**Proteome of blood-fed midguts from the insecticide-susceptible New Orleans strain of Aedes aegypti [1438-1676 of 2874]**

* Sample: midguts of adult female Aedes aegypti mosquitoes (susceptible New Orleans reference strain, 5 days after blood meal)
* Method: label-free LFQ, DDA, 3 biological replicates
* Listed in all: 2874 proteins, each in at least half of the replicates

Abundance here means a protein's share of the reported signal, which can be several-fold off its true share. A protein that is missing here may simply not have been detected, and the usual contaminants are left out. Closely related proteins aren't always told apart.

| rank | gene name | protein id | protein | amount (ppm) | detected in |
| --- | --- | --- | --- | --- | --- |
| 1438 | 5577808 | Q16JB1 | Dephospho-CoA kinase domain-containing protein | 53 | 3/3 |
| 1439 | 5565765 | Q17BE9 | Uncharacterized protein | 53 | 3/3 |
| 1440 | AaeL_AAEL004045 | Q17DT8 | AAEL004045-PA | 53 | 3/3 |
| 1441 | AAEL001169 | Q17LZ2 | Ribosome biogenesis protein BOP1 homolog | 53 | 3/3 |
| 1442 | AaeL_AAEL000004 | Q0C786 | Mannosyltransferase | 53 | 3/3 |
| 1443 | 5577985 | Q16J30 | Calponin-homology (CH) domain-containing protein | 53 | 3/3 |
| 1444 | AaeL_AAEL012801 | Q16KB1 | sphingolipid 4-desaturase | 52 | 3/3 |
| 1445 | AAEL001478 | Q17L47 | AAEL001478-PA | 52 | 3/3 |
| 1446 | 5572652 | Q17JZ4 | Protein sly1 homolog | 52 | 3/3 |
| 1447 | 5570353 | Q17LD2 | U6 snRNA-associated Sm-like protein LSm2 | 52 | 3/3 |
| 1448 | AaeL_AAEL002337 | Q17IJ1 | Prefoldin subunit 4 | 52 | 3/3 |
| 1449 | AaeL_AAEL007366 | Q172H7 | AAEL007366-PA | 52 | 3/3 |
| 1450 | 5574410 | Q16QZ1 | Uncharacterized protein | 52 | 3/3 |
| 1451 | 5577235 | Q17GA2 | Uncharacterized protein | 52 | 3/3 |
| 1452 | 5566771 | Q0IFF1 | RanBD1 domain-containing protein | 52 | 3/3 |
| 1453 | 5564775 | Q17CU1 | Uncharacterized protein | 52 | 3/3 |
| 1454 | AaeL_AAEL007668 | Q171E7 | Small ribosomal subunit protein mS29 | 51 | 3/3 |
| 1455 | AaeL_AAEL014707 | Q16FM3 | 2-hydroxyacyl-CoA lyase | 51 | 3/3 |
| 1456 | 5571262 | Q1HQF6 | Cysteine string protein | 51 | 3/3 |
| 1457 | 5568499 | Q174F2 | Serine/threonine-protein phosphatase PGAM5, mitochondrial | 51 | 3/3 |
| 1458 | 5578054 | Q16J03 | NADP-retinol dehydrogenase | 51 | 3/3 |
| 1459 | CYP9J32 | Q16XL5 | AAEL008846-PA | 51 | 3/3 |
| 1460 | 5571939 | Q16VV2 | Uncharacterized protein | 51 | 3/3 |
| 1461 | AaeL_AAEL006748 | Q175A5 | RNA-binding protein 8A | 51 | 3/3 |
| 1462 | AaeL_AAEL004096 | Q17DM6 | AAEL004096-PA | 51 | 3/3 |
| 1463 | 5579027 | Q16HN4 | ClpX-type ZB domain-containing protein | 50 | 3/3 |
| 1464 | AaeL_AAEL000589 | Q17NU9 | non-specific serine/threonine protein kinase | 50 | 3/3 |
| 1465 | AaeL_AAEL005394 | Q17A71 | AAEL005394-PA | 50 | 2/3 |
| 1466 | AaeL_AAEL009912 | Q16UF7 | AAEL009912-PA | 50 | 3/3 |
| 1467 | AaeL_AAEL009161 | Q0IEN4 | AAEL009161-PA | 50 | 3/3 |
| 1468 | AaeL_AAEL001615 | Q17KP8 | AAEL001615-PA | 50 | 3/3 |
| 1469 | AaeL_AAEL008235 | Q16QM3 | SURF1-like protein | 50 | 3/3 |
| 1470 | 5571809 | Q17KI6 | Nuclear migration protein nudC | 50 | 3/3 |
| 1471 | AaeL_AAEL000489 | Q17P09 | non-specific serine/threonine protein kinase | 50 | 3/3 |
| 1472 | AaeL_AAEL001926 | Q17JQ1 | AAEL001926-PA | 50 | 3/3 |
| 1473 | 5563654 | Q0C785 | SUMO-activating enzyme subunit 1 | 50 | 3/3 |
| 1474 | Nubp1 | Q16T79 | Cytosolic Fe-S cluster assembly factor Nubp1 homolog | 50 | 3/3 |
| 1475 | 5572509 | Q16UP5 | Glycogen debranching enzyme | 50 | 3/3 |
| 1476 | AaeL_AAEL000807 | Q17N59 | AAEL000807-PA | 50 | 3/3 |
| 1477 | 110678058 | Q17P91 | Bacterial surface antigen (D15) domain-containing protein | 50 | 3/3 |
| 1478 | AaeL_AAEL014176 | Q16H33 | AAEL014176-PA | 49 | 3/3 |
| 1479 | 5568087 | Q0IF43 | COX assembly mitochondrial protein | 49 | 3/3 |
| 1480 | AaeL_AAEL012156 | Q16MX7 | mRNA m(6)A methyltransferase | 49 | 3/3 |
| 1481 | 5564871 | Q17CP2 | AP-2 complex subunit alpha | 49 | 3/3 |
| 1482 | AaeL_AAEL004350 | Q17D02 | Sex-regulated protein janus-A | 49 | 3/3 |
| 1483 | AaeL_AAEL008431 | Q16YU5 | AAEL008431-PA | 49 | 3/3 |
| 1484 | AaeL_AAEL010653 | Q16S75 | Putative alpha-L-fucosidase | 49 | 3/3 |
| 1485 | AaeL_AAEL002709 | Q17HE5 | Splicing factor 3B subunit 3 | 49 | 3/3 |
| 1486 | 5578111 | Q17FE3 | Uncharacterized protein | 49 | 3/3 |
| 1487 | AaeL_AAEL013494 | Q16IZ9 | Selenoprotein F | 49 | 3/3 |
| 1488 | 110679312 | Q16YV3 | Coiled-coil domain-containing protein | 49 | 3/3 |
| 1489 | AaeL_AAEL010789 | Q16RX5 | AAEL010789-PA | 49 | 3/3 |
| 1490 | AAEL005739 | Q178X4 | AAEL005739-PA | 49 | 3/3 |
| 1491 | AaeL_AAEL015143 | Q16EJ6 | AAEL015143-PB | 48 | 3/3 |
| 1492 | 110678069 | Q16P53 | glutathione transferase | 48 | 3/3 |
| 1493 | AaeL_AAEL001393 | Q17LE6 | AAEL001393-PA | 48 | 3/3 |
| 1494 | AaeL_AAEL002703 | Q17HC0 | pyridoxal 5'-phosphate synthase | 48 | 3/3 |
| 1495 | 5570225 | Q16ZJ3 | Large ribosomal subunit protein mL44 | 48 | 3/3 |
| 1496 | AAEL010326 | Q0IEH7 | Phosphotriesterase-related protein | 48 | 3/3 |
| 1497 | AaeL_AAEL012034 | Q16NB8 | Alpha-1,3/1,6-mannosyltransferase ALG2 | 48 | 3/3 |
| 1498 | AaeL_AAEL003298 | Q17FS9 | Alkaline phosphatase | 48 | 3/3 |
| 1499 | 5568289 | Q175A7 | Iron-sulfur clusters transporter ABCB7, mitochondrial | 48 | 3/3 |
| 1500 | AaeL_AAEL009217 | Q16WG3 | AAEL009217-PA | 48 | 3/3 |
| 1501 | 5577510 | Q17G45 | Uncharacterized protein | 48 | 3/3 |
| 1502 | AaeL_AAEL009326 | Q16W64 | AAEL009326-PA | 47 | 3/3 |
| 1503 | 5563900 | Q17E14 | Guanine nucleotide-binding protein G(s) subunit alpha | 47 | 3/3 |
| 1504 | 5577451 | Q16JW3 | Uncharacterized protein | 47 | 3/3 |
| 1505 | AGO1a_b | Q16EE2 | AAEL012410-PA | 47 | 3/3 |
| 1506 | AGO2 | C5J0H4 | Argonaute 2 | 47 | 3/3 |
| 1507 | 5569166 | Q0IF00 | Nucleolar protein 10 | 47 | 3/3 |
| 1508 | AaeL_AAEL002986 | Q17GH8 | AAEL002986-PA | 47 | 3/3 |
| 1509 | AaeL_AAEL000624 | Q17NP8 | AAEL000624-PA | 47 | 3/3 |
| 1510 | 5567091 | Q1HQE2 | Charged multivesicular body protein 5 | 47 | 3/3 |
| 1511 | 5565604 | Q17BR0 | Strictosidine synthase conserved region domain-containing protein | 47 | 3/3 |
| 1512 | AaeL_AAEL012455 | Q16M06 | Prostaglandin reductase 1 | 46 | 3/3 |
| 1513 | AaeL_AAEL009369 | Q16W14 | AAEL009369-PA | 46 | 3/3 |
| 1514 | 5573231 | Q0IEH6 | Caprin-1 dimerization domain-containing protein | 46 | 3/3 |
| 1515 | 5565421 | Q17NM7 | tRNA (uracil(54)-C(5))-methyltransferase | 46 | 3/3 |
| 1516 | AaeL_AAEL004565 | Q17CH1 | AAEL004565-PA | 46 | 3/3 |
| 1517 | AaeL_AAEL003651 | Q17ES6 | AAEL003651-PA | 46 | 3/3 |
| 1518 | AaeL_AAEL011535 | Q16EG4 | Pre-mRNA-processing factor 19 | 46 | 3/3 |
| 1519 | AaeL_AAEL002789 | Q1HQV1 | 26S proteasome regulatory complex subunit RPN12/PSMD8 | 46 | 3/3 |
| 1520 | 5572640 | Q17K08 | Uncharacterized protein | 46 | 3/3 |
| 1521 | 5566028 | Q17B09 | Uncharacterized protein | 46 | 3/3 |
| 1522 | AAEL001441 | Q17L52 | AAEL001441-PA | 46 | 3/3 |
| 1523 | AaeL_AAEL003293 | Q17FU3 | Nucleolar GTP-binding protein 2 | 46 | 3/3 |
| 1524 | AaeL_AAEL004152 | Q0IFU0 | E2 ubiquitin-conjugating enzyme | 46 | 3/3 |
| 1525 | AaeL_AAEL009172 | Q16WN2 | E3 ubiquitin-protein ligase | 45 | 3/3 |
| 1526 | AaeL_AAEL008569 | Q16YE8 | Tubulin polymerization-promoting protein homolog | 45 | 3/3 |
| 1527 | AaeL_AAEL001816 | Q17K53 | UDP-glucuronosyltransferase | 45 | 3/3 |
| 1528 | AaeL_AAEL005001 | Q17BC8 | AAEL005001-PA | 45 | 3/3 |
| 1529 | AaeL_AAEL010035 | Q16U37 | Glutamate-rich WD repeat-containing protein 1 | 45 | 3/3 |
| 1530 | 5564767 | Q17CV2 | Torsin | 45 | 3/3 |
| 1531 | AaeL_AAEL006576 | Q175S3 | limulus clotting factor C | 45 | 3/3 |
| 1532 | AaeL_AAEL013784 | Q16I61 | AAEL013784-PA | 45 | 3/3 |
| 1533 | AaeL_AAEL001642 | Q17KM3 | 6-pyruvoyltetrahydropterin synthase | 45 | 3/3 |
| 1534 | AaeL_AAEL012286 | Q16MI7 | AAEL012286-PA | 45 | 3/3 |
| 1535 | AaeL_AAEL010620 | Q16SF1 | AAEL010620-PA | 45 | 3/3 |
| 1536 | 5578234 | Q16IR6 | Uncharacterized protein | 45 | 3/3 |
| 1537 | AaeL_AAEL011417 | Q0IEC5 | AAEL011417-PA | 45 | 3/3 |
| 1538 | AaeL_AAEL003019 | Q0IGD0 | AAEL003019-PA | 45 | 3/3 |
| 1539 | AaeL_AAEL015458 | Q1DGV7 | Transferrin | 45 | 3/3 |
| 1540 | AaeL_AAEL008248 | Q16ZB6 | Eukaryotic translation initiation factor 2A | 45 | 3/3 |
| 1541 | AaeL_AAEL004685 | Q0IFJ8 | AAEL004685-PA | 45 | 3/3 |
| 1542 | 5576019 | Q16MM8 | Uncharacterized protein | 44 | 3/3 |
| 1543 | AAEL007478 | Q171X1 | AAEL007478-PA | 44 | 3/3 |
| 1544 | AaeL_AAEL006041 | Q177U7 | AAEL006041-PA | 44 | 3/3 |
| 1545 | AaeL_AAEL001840 | Q17K16 | AAEL001840-PA | 44 | 3/3 |
| 1546 | AaeL_AAEL012851 | Q16KW1 | AAEL012851-PA | 44 | 3/3 |
| 1547 | AaeL_AAEL008467 | Q16YQ7 | Cystathionine beta-synthase | 44 | 3/3 |
| 1548 | AaeL_AAEL004264 | Q17DD6 | AAEL004264-PA | 44 | 3/3 |
| 1549 | AaeL_AAEL009810 | Q1HQJ6 | Sideroflexin | 44 | 3/3 |
| 1550 | 5574752 | Q16Q66 | Large ribosomal subunit protein bL9m | 44 | 3/3 |
| 1551 | AaeL_AAEL013620 | Q1HQU3 | Ras-related protein Rab-35 | 44 | 3/3 |
| 1552 | AaeL_AAEL003409 | Q17FD8 | Large ribosomal subunit protein uL15m | 44 | 3/3 |
| 1553 | 5573878 | Q16RW3 | Uncharacterized protein | 44 | 3/3 |
| 1554 | AaeL_AAEL012776 | Q16L35 | Aminopeptidase | 44 | 3/3 |
| 1555 | AaeL_AAEL014651 | Q16FS9 | GDP-L-fucose synthase | 44 | 3/3 |
| 1556 | 5566822 | Q179D2 | Peptidase metallopeptidase domain-containing protein | 44 | 3/3 |
| 1557 | 5570325 | Q17LG1 | Uncharacterized protein | 44 | 3/3 |
| 1558 | AaeL_AAEL004415 | Q17CW3 | AAEL004415-PA | 44 | 3/3 |
| 1559 | AaeL_AAEL002900 | Q17GR8 | AAEL002900-PA | 44 | 3/3 |
| 1560 | AaeL_AAEL012479 | Q16LZ4 | Mannosyl-oligosaccharide glucosidase | 43 | 3/3 |
| 1561 | AaeL_AAEL003286 | Q17FS7 | Alkaline phosphatase | 43 | 3/3 |
| 1562 | AaeL_AAEL004643 | Q17CA4 | AAEL004643-PA | 43 | 3/3 |
| 1563 | 5565370 | Q17BY2 | Uncharacterized protein | 43 | 3/3 |
| 1564 | AaeL_AAEL000003 | Q0C764 | AAEL000003-PA | 43 | 3/3 |
| 1565 | AaeL_AAEL015110 | Q16EL4 | Venom dipeptidyl peptidase 4 | 43 | 3/3 |
| 1566 | AaeL_AAEL013786 | Q16GF8 | AAEL013786-PA | 43 | 3/3 |
| 1567 | AaeL_AAEL013181 | Q16JX4 | Serine/threonine-protein phosphatase | 43 | 3/3 |
| 1568 | AaeL_AAEL001914 | Q17JT6 | AAEL001914-PA | 43 | 3/3 |
| 1569 | AaeL_AAEL006677 | Q175G1 | AAEL006677-PA | 43 | 3/3 |
| 1570 | AaeL_AAEL014892 | Q16F57 | AAEL014892-PA | 43 | 3/3 |
| 1571 | AaeL_AAEL008000 | Q0IEU2 | AAEL008000-PA | 43 | 3/3 |
| 1572 | AaeL_AAEL009042 | Q16WZ1 | Ubiquitin fusion degradation protein 1 homolog | 43 | 3/3 |
| 1573 | AaeL_AAEL000427 | Q17P93 | AAEL000427-PA | 43 | 3/3 |
| 1574 | 5570664 | Q16YP3 | Uncharacterized protein | 43 | 3/3 |
| 1575 | AaeL_AAEL001800 | Q17K39 | AAEL001800-PB | 43 | 3/3 |
| 1576 | GALE13 | Q16UN9 | Galectin | 43 | 3/3 |
| 1577 | GALE1 | Q0IG26 | Galectin | 43 | 3/3 |
| 1578 | AAEL003336 | Q17FP1 | RNA-splicing ligase RtcB homolog | 43 | 3/3 |
| 1579 | 5566137 | Q17AT6 | Large ribosomal subunit protein mL42 | 43 | 3/3 |
| 1580 | AAEL011830 | Q16NX0 | Probable methylthioribulose-1-phosphate dehydratase | 42 | 3/3 |
| 1581 | 110673999 | Q173T5 | Uncharacterized protein | 42 | 3/3 |
| 1582 | AaeL_AAEL012074 | Q16N71 | AAEL012074-PA | 42 | 3/3 |
| 1583 | AaeL_AAEL002207 | Q17IT9 | Bis(5'-nucleosyl)-tetraphosphatase [asymmetrical] | 42 | 3/3 |
| 1584 | AaeL_AAEL003800 | Q17EJ8 | 5'-3' exoribonuclease | 42 | 3/3 |
| 1585 | GS2 | Q2KQ97 | Glutamine synthetase | 42 | 3/3 |
| 1586 | AaeL_AAEL001767 | Q17K75 | AAEL001767-PB | 42 | 3/3 |
| 1587 | AaeL_AAEL007011 | Q173U4 | AAEL007011-PA | 42 | 3/3 |
| 1588 | AaeL_AAEL010361 | Q16T78 | Protein RER1 | 42 | 3/3 |
| 1589 | AaeL_AAEL004471 | Q17CQ1 | AAEL004471-PA | 42 | 3/3 |
| 1590 | 5564156 | Q17DJ9 | Short-chain specific acyl-CoA dehydrogenase, mitochondrial | 42 | 3/3 |
| 1591 | 5576012 | Q16MN4 | Uncharacterized protein | 42 | 3/3 |
| 1592 | 5568658 | Q173U9 | Uncharacterized protein | 42 | 3/3 |
| 1593 | AaeL_AAEL005504 | Q179V2 | AAEL005504-PA | 42 | 3/3 |
| 1594 | AaeL_AAEL008220 | Q16ZF8 | AAEL008220-PA | 42 | 3/3 |
| 1595 | AaeL_AAEL008169 | Q16ZL7 | Small ribosomal subunit protein uS12m | 42 | 3/3 |
| 1596 | 5565203 | Q17C71 | Uncharacterized protein | 42 | 3/3 |
| 1597 | AaeL_AAEL004351 | Q17D25 | non-specific serine/threonine protein kinase | 42 | 3/3 |
| 1598 | AaeL_AAEL010526 | Q16SP9 | AAEL010526-PA | 42 | 3/3 |
| 1599 | 5566073 | Q16EQ7 | Deoxyribonuclease TATDN1 | 42 | 3/3 |
| 1600 | 5578920 | Q0IG08 | Uncharacterized protein | 42 | 3/3 |
| 1601 | AaeL_AAEL005749 | Q178W1 | Alpha-mannosidase | 42 | 3/3 |
| 1602 | AaeL_AAEL002277 | Q17IR9 | AAEL002277-PA | 42 | 3/3 |
| 1603 | 5569619 | Q17LP8 | Uncharacterized protein | 42 | 3/3 |
| 1604 | AaeL_AAEL014050 | Q16HF1 | AAEL014050-PA | 42 | 3/3 |
| 1605 | AaeL_AAEL003477 | Q17FA3 | Peptidyl-prolyl cis-trans isomerase | 42 | 3/3 |
| 1606 | AaeL_AAEL010473 | Q16SV9 | AAEL010473-PA | 41 | 3/3 |
| 1607 | 5573756 | Q17PN8 | Small ribosomal subunit protein mS25 | 41 | 3/3 |
| 1608 | 5564549 | Q17D57 | Poly(A) RNA polymerase mitochondrial-like central palm domain-containing protein | 41 | 3/3 |
| 1609 | 5563849 | Q16H28 | ADP-ribosylation factor-like protein 1 | 41 | 3/3 |
| 1610 | 5573219 | Q0IEJ1 | RNA helicase | 41 | 3/3 |
| 1611 | AaeL_AAEL009026 | Q16X16 |  | 41 | 3/3 |
| 1612 | AaeL_AAEL005944 | Q178C3 | Small ribosomal subunit protein mS23 | 41 | 3/3 |
| 1613 | HKT | Q0IG34 | 3-hydroxykynurenine transaminase | 41 | 3/3 |
| 1614 | AAEL012980 | Q0IE95 | Pescadillo homolog | 41 | 3/3 |
| 1615 | AaeL_AAEL008950 | Q16X86 | AAEL008950-PA | 41 | 3/3 |
| 1616 | AaeL_AAEL014614 | Q16FW0 | AAEL014614-PA | 41 | 3/3 |
| 1617 | CYP9J15 | Q174T6 | AAEL006795-PA | 41 | 3/3 |
| 1618 | AaeL_AAEL001058 | Q16FI4 | COP9 signalosome complex subunit 5 | 41 | 3/3 |
| 1619 | 5572533 | Q16UL2 | Uncharacterized protein | 41 | 3/3 |
| 1620 | AaeL_AAEL003579 | Q17F38 | AAEL003579-PA | 40 | 3/3 |
| 1621 | 5565000 | Q17CL5 | Glyoxylate reductase/hydroxypyruvate reductase | 40 | 3/3 |
| 1622 | AaeL_AAEL014799 | Q16FE9 | AAEL014799-PB | 40 | 3/3 |
| 1623 | AaeL_AAEL007986 | Q8T9U2 | Putative 18.6 kDa secreted protein | 40 | 3/3 |
| 1624 | AaeL_AAEL010192 | Q16TM4 | AAEL010192-PA | 40 | 3/3 |
| 1625 | AaeL_AAEL002615 | Q17HN9 | AAEL002615-PA | 40 | 3/3 |
| 1626 | AaeL_AAEL011998 | Q16NE6 | AAEL011998-PA | 40 | 3/3 |
| 1627 | AaeL_AAEL003202 | Q17G32 | AAEL003202-PA | 40 | 3/3 |
| 1628 | AaeL_AAEL001382 | Q17DD1 | Small nuclear ribonucleoprotein Sm D1 | 40 | 3/3 |
| 1629 | AaeL_AAEL013534 | Q16IV4 | AAEL013534-PA | 40 | 3/3 |
| 1630 | 5580276 | Q17GI1 | mitogen-activated protein kinase kinase | 40 | 3/3 |
| 1631 | AaeL_AAEL004860 | Q0IFH8 | 1,2-dihydroxy-3-keto-5-methylthiopentene dioxygenase | 40 | 3/3 |
| 1632 | 5579201 | Q16HG3 | NIF3-like protein 1 | 40 | 3/3 |
| 1633 | AaeL_AAEL006786 | Q174R0 |  | 40 | 3/3 |
| 1634 | AaeL_AAEL007392 | Q172F6 | AAEL007392-PA | 40 | 3/3 |
| 1635 | AaeL_AAEL007124 | Q173K2 | AAEL007124-PA | 40 | 3/3 |
| 1636 | AaeL_AAEL010806 | Q16RW4 | AAEL010806-PA | 40 | 3/3 |
| 1637 | AaeL_AAEL005008 | Q1HQS4 | Aquaporin 3 | 40 | 3/3 |
| 1638 | AaeL_AAEL010900 | Q16RM6 | Importin subunit alpha | 40 | 3/3 |
| 1639 | AaeL_AAEL008194 | Q16ZH2 | AAEL008194-PA | 40 | 3/3 |
| 1640 | AaeL_AAEL007382 | Q1HQK6 | AAEL007382-PA | 39 | 3/3 |
| 1641 | 5569050 | Q172M0 | Uncharacterized protein | 39 | 3/3 |
| 1642 | AaeL_AAEL015342 | Q16E80 | AAEL015342-PA | 39 | 3/3 |
| 1643 | FoxK1 | Q16X93 | Forkhead box subgroup K1 | 39 | 3/3 |
| 1644 | 5576121 | Q17H36 | dolichyl-diphosphooligosaccharide--protein glycotransferase | 39 | 3/3 |
| 1645 | AaeL_AAEL000348 | Q16MT6 | AAEL000348-PA | 39 | 3/3 |
| 1646 | AaeL_AAEL000988 | Q17MJ4 | AAEL000988-PA | 39 | 3/3 |
| 1647 | AaeL_AAEL009840 | Q16UM7 | AAEL009840-PA | 39 | 3/3 |
| 1648 | AaeL_AAEL004583 | Q17CF1 | AAEL004583-PC | 39 | 3/3 |
| 1649 | AaeL_AAEL007787 | Q170W7 | 5-aminolevulinate synthase | 39 | 3/3 |
| 1650 | 5580161 | Q16Q53 | Small ribosomal subunit protein uS9m | 39 | 3/3 |
| 1651 | AaeL_AAEL002415 | Q17I98 | LIM domain-containing protein | 39 | 3/3 |
| 1652 | 5579863 | Q1HQP5 | Adenine phosphoribosyltransferase | 39 | 3/3 |
| 1653 | AaeL_AAEL017196 | J9EAF0 | AAEL017196-PA | 39 | 3/3 |
| 1654 | AaeL_AAEL010118 | Q16TU3 | AAEL010118-PA | 39 | 3/3 |
| 1655 | 5568799 | Q1HQZ4 | Ribonuclease T2 family | 39 | 3/3 |
| 1656 | 23687805 | J9HSX8 | Uncharacterized protein | 39 | 3/3 |
| 1657 | AaeL_AAEL007334 | Q16I76 |  | 39 | 3/3 |
| 1658 | 5568302 | Q174Z3 | DUF4780 domain-containing protein | 38 | 3/3 |
| 1659 | AaeL_AAEL011425 | Q0IEB2 | FACT complex subunit SSRP1 | 38 | 3/3 |
| 1660 | AaeL_AAEL002995 | Q17GI8 | nicotinamidase | 38 | 3/3 |
| 1661 | 5574522 | Q16QR9 | Large ribosomal subunit protein mL38 | 38 | 3/3 |
| 1662 | 5572258 | Q16V50 | Uncharacterized protein | 38 | 3/3 |
| 1663 | CYP12F8 | Q174P6 | AAEL006827-PA | 38 | 3/3 |
| 1664 | AaeL_AAEL008776 | Q16XT0 | AAEL008776-PA | 38 | 3/3 |
| 1665 | AaeL_AAEL013560 | Q16IT0 | Large ribosomal subunit protein mL50 | 38 | 3/3 |
| 1666 | AAEL009603 | Q16VC0 | tRNA (guanine(37)-N(1))-methyltransferase | 38 | 3/3 |
| 1667 | AaeL_AAEL000815 | Q17N48 | AAEL000815-PA | 38 | 3/3 |
| 1668 | 5574245 | Q16RB5 | Dynein light intermediate chain | 38 | 3/3 |
| 1669 | AaeL_AAEL006918 | Q174E7 | AAEL006918-PB | 38 | 3/3 |
| 1670 | AaeL_AAEL009882 | Q16UI5 | AAEL009882-PA | 38 | 3/3 |
| 1671 | AAEL004559 | Q17CJ4 | Synaptosomal-associated protein | 38 | 3/3 |
| 1672 | 5572845 | Q16U07 | Hsp90 co-chaperone Cdc37 | 38 | 3/3 |
| 1673 | AaeL_AAEL010574 | Q16SG0 | AAEL010574-PA | 38 | 3/3 |
| 1674 | 5571066 | Q16XQ9 | non-specific serine/threonine protein kinase | 37 | 3/3 |
| 1675 | AaeL_AAEL004455 | Q17CR8 | Ribosome production factor 2 homolog | 37 | 3/3 |
| 1676 | AaeL_AAEL009721 | Q16V22 | AAEL009721-PA | 37 | 3/3 |